**Protein changes in mouse embryonic stem cells after 24 hours of epiblast-like cell induction (1 to 223 of 670)**

Naive mouse E14TG2a embryonic stem cells were cultured in epiblast-like cell induction medium for 24 hours and compared with uninduced cells. This transition models the move of the mouse epiblast from the pre-implantation naive state toward post-implantation pluripotency, and induction media typically contain activin A and FGF2.

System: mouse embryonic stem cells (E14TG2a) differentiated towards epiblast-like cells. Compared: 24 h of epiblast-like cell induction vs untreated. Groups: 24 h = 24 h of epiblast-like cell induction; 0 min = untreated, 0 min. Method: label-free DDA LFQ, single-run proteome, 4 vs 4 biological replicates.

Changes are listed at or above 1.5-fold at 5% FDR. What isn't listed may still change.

Of 6904 proteins compared, 368 were higher and 302 lower in “24 h” than in “0 min”.

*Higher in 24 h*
Gene name	Factor	Consistent replicates	q
Dnmt3a	770x	4/4	4e-05
Dnmt3l	130x	4/4	5e-07
Emb	99x	4/4	0.0002
Dnmt3b	82x	4/4	0.0003
Odc1	60x	4/4	0.004
Enox1	52x	4/4	9e-05
Bcar1	46x	4/4	2e-05
Sall2	36x	4/4	9e-05
Anxa2	35x	4/4	0.0003
Lrp2	32x	4/4	0.002
Flnc	22x	4/4	0.001
Cemip2	22x	4/4	0.0001
Arhgdib	20x	4/4	7e-05
Htra1	16x	4/4	0.01
Bst2	14x	4/4	0.0002
Prickle2	14x	2/2	0.02
Rarg	13x	4/4	0.0002
Pea15	11x	4/4	0.001
Cdh3	9.4x	4/4	0.0008
Rhox5	8.9x	4/4	0.003
Optn	8.6x	4/4	0.0006
Grb7	8.4x	4/4	0.0007
Ccnd1	8x	4/4	0.003
Ina	7.9x	4/4	0.002
Gprasp1	7.2x	4/4	0.001
Anxa3	6.8x	4/4	0.02
Col18a1	6.7x	4/4	0.003
Snap47	6.4x	4/4	0.0003
Fat1	6.4x	4/4	0.009
Cgn	6.1x	4/4	0.05
Pcdh1	6.1x	4/4	0.005
Zic3	6x	4/4	0.0001
Utf1	6x	4/4	1e-05
Rps6ka6	5.9x	4/4	0.006
Smtn	5.8x	4/4	0.001
Tceal8	5.8x	4/4	0.0004
Znf423	5.5x	4/4	0.002
Epcam	5.5x	4/4	7e-05
Rhpn2	5.5x	4/4	0.0005
Cyria	5.4x	4/4	0.008
Skp2	5.2x	4/4	9e-05
Nlrp4f	5.1x	4/4	0.0003
Bin1	4.8x	4/4	2e-05
Zyx	4.8x	4/4	0.02
Noct	4.7x	4/4	0.005
Dbf4	4.6x	4/4	0.01
Irgm1	4.6x	4/4	0.004
Rnf168	4.5x	4/4	0.0004
Crmp1	4.5x	4/4	0.002
Styxl2	4.5x	4/4	0.02
Phf6	4.5x	4/4	6e-05
Lefty1	4.2x	4/4	0.02
Ppard	4.1x	4/4	0.009
Slc16a3	4x	4/4	8e-05
Pcbp4	4x	4/4	0.0003
Eras	3.9x	4/4	0.0007
Kdm2b	3.9x	4/4	2e-05
Trh	3.9x	4/4	0.03
Pkp2	3.8x	4/4	0.001
Zic2	3.8x	4/4	0.0001
Itga3	3.7x	4/4	0.008
Pnp	3.7x	4/4	4e-05
Wdr35	3.7x	4/4	0.008
Cdc20	3.7x	4/4	9e-05
Slc7a3	3.6x	4/4	2e-05
Calcoco1	3.6x	4/4	0.002
Timm21	3.6x	4/4	0.002
Hmgcr	3.6x	4/4	7e-05
Plekha1	3.6x	4/4	0.0006
Atf6b	3.5x	4/4	0.03
Fam111a	3.5x	4/4	0.003
Lmo7	3.5x	4/4	4e-05
Ccnb2	3.4x	4/4	0.0003
Prmt9	3.4x	4/4	0.01
Crabp2	3.4x	3/3	0.02
Mycn	3.4x	4/4	0.03
Fzr1	3.4x	4/4	0.01
Pdlim7	3.3x	4/4	0.0003
Tdrd12	3.3x	4/4	0.03
Dcaf5	3.3x	2/2	0.03
Serpinb9b	3.3x	4/4	9e-05
Nsmaf	3.2x	2/2	0.005
Gk5	3.1x	4/4	0.02
Znf532	3.1x	4/4	0.02
Ca2	3.1x	4/4	2e-05
Fstl1	3x	4/4	0.003
Plin2	3x	2/2	0.03
Ajuba	3x	4/4	7e-05
Nodal	3x	4/4	0.02
Rbpj	2.9x	4/4	2e-05
Smpdl3b	2.9x	3/3	0.005
L1td1	2.9x	4/4	8e-06
Vps37b	2.9x	4/4	0.03
Capg	2.8x	4/4	0.002
Use1	2.8x	4/4	0.01
Arhgap32	2.8x	4/4	4e-05
Znf652	2.8x	4/4	0.03
Ptprk	2.7x	4/4	0.005
Znf518b	2.7x	4/4	0.0008
Slc6a1	2.7x	3/3	0.02
Lin28a	2.7x	4/4	0.005
Peg3	2.7x	4/4	0.02
Arhgap31	2.7x	4/4	0.005
Basp1	2.7x	4/4	0.0001
Rimklb	2.6x	4/4	0.02

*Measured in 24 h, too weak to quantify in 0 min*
Gene	Replicates detected
Kif1c	4/4
Ern1	4/4
S100a6	4/4
Grhl2	4/4
Otx2	4/4
Wdr19	4/4
Peg10	4/4
Gja1	4/4
Atf4	4/4
Spry4	4/4
Slc7a7	4/4

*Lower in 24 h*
Symbol	Factor	Consistent replicates	q
Kit	29x	4/4	4e-05
Tfcp2l1	11x	4/4	0.0003
Tbx3	9x	2/2	0.0006
Eif4g3	7.1x	4/4	0.001
Xaf1	6.3x	4/4	9e-05
Eef2k	4.8x	4/4	9e-05
Hspb8	4.7x	4/4	0.0002
S100a1	4.5x	2/2	0.02
Zbtb10	4.4x	3/3	0.01
Icam1	4.3x	4/4	2e-05
Adgre5	4.1x	4/4	0.006
Gaa	4.1x	4/4	0.0003
Capn5	4.1x	4/4	0.001
Terf2ip	4.1x	4/4	0.004
Calb2	4x	4/4	0.01
Serpinb1a	3.9x	4/4	0.0006
Fry	3.9x	2/2	0.01
Ctsl	3.8x	4/4	0.003
Ncam1	3.6x	4/4	0.01
Fbxl12	3.5x	3/3	0.002
Ttc28	3.5x	4/4	0.01
Slc1a4	3.5x	3/3	0.01
Jam2	3.4x	3/3	0.002
Nid1	3.4x	4/4	0.009
Smtnl2	3.4x	4/4	0.0006
Bhmt	3.3x	4/4	0.01
Rab11fip5	3.3x	4/4	0.0002
Glb1	3.3x	4/4	8e-05
Ctsc	3.2x	4/4	0.0002
Hexa	3.2x	4/4	0.002
Vrtn	3.2x	4/4	0.009
Dsp	3.2x	4/4	0.003
Psap	3.2x	4/4	0.04
Tcl1a	3.1x	4/4	0.005
Elf3	3.1x	4/4	0.004
Ctsa	3.1x	4/4	2e-05
Bhmt2	3.1x	3/3	0.006
Gla	3.1x	4/4	0.0001
Calr4	3.1x	2/2	0.02
Esrrb	3.1x	4/4	0.0001
Reep1	3x	2/2	0.006
Fbxo15	3x	4/4	0.0002
Tmem181a	3x	4/4	0.004
Arhgef10l	2.9x	4/4	0.001
Naga	2.9x	4/4	0.001
Ahnak2	2.9x	3/3	0.04
Dmgdh	2.8x	4/4	0.002
Dmrt1	2.8x	2/2	0.02
Neu1	2.8x	3/3	0.004
Tgm2	2.8x	3/3	0.009
Epdr1	2.8x	2/2	0.03
Cpt1a	2.8x	4/4	2e-05
Smyd2	2.7x	4/4	0.003
Mt1	2.7x	4/4	0.04
Sh3bp1	2.7x	4/4	3e-05
Chd2	2.7x	4/4	0.003
Lamp2	2.6x	4/4	0.001
Dnase2	2.6x	3/3	0.007
Tfap2c	2.6x	3/3	0.02
Hsd17b14	2.6x	4/4	0.006
M1ap	2.6x	4/4	0.002
Ckmt1	2.5x	4/4	0.0005
Stat3	2.5x	4/4	2e-05
Macroh2a2	2.5x	4/4	9e-05
Apobec2	2.5x	4/4	0.0009
Yes1	2.5x	4/4	2e-05
Slc27a3	2.5x	4/4	0.002
Acss1	2.5x	4/4	0.001
Lrrc34	2.4x	4/4	0.01
Serpinb6c	2.4x	4/4	0.002
Tead1	2.4x	4/4	0.004
Klf8	2.4x	2/2	0.02
Terf2	2.4x	4/4	0.03
Itpka	2.4x	4/4	0.01
Arid5b	2.4x	4/4	0.01
Klf5	2.3x	4/4	0.006
Znf655	2.3x	4/4	0.001
Ggt1	2.3x	4/4	0.003
Fbxo6	2.3x	4/4	0.006
Aldh1l1	2.3x	4/4	0.003
Ptgfrn	2.3x	4/4	0.002
Cdyl2	2.3x	3/3	0.004
Ppp1r9b	2.3x	4/4	0.02
Rnf213	2.3x	4/4	3e-05
Mroh1	2.3x	4/4	0.006
Tdrp	2.2x	4/4	0.005
Tspan14	2.2x	3/3	0.05
Kdm4b	2.2x	4/4	0.03
Msi1	2.2x	4/4	0.02
Fabp3	2.2x	4/4	0.003
Dpp7	2.2x	4/4	0.001
Trp53i11	2.2x	2/2	0.02
Mcf2	2.2x	4/4	0.03
Slc7a1	2.2x	4/4	0.04
Ulk1	2.1x	4/4	0.003
Mtm1	2.1x	4/4	0.008
Ppt1	2.1x	4/4	0.02
Tada1	2.1x	3/3	0.03
Ralb	2.1x	4/4	0.004
Amacr	2.1x	4/4	0.01
Hk1	2.1x	4/4	2e-05
Uap1l1	2.1x	4/4	4e-05
Slc25a20	2.1x	4/4	0.003
Slc2a3	2.1x	4/4	0.0009

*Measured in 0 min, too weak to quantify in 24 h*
Symbol	Replicates detected
Dixdc1	4/4
Mras	4/4
Pros1	4/4

The de novo methyltransferases Dnmt3a, Dnmt3b and Dnmt3l rise strongly and the formative epiblast factor Otx2 is detected only after induction, while naive markers Kit, Tfcp2l1 and Tbx3 decline. Sprouty 4 (Spry4), a feedback target of FGF–ERK signalling, appears only in induced cells.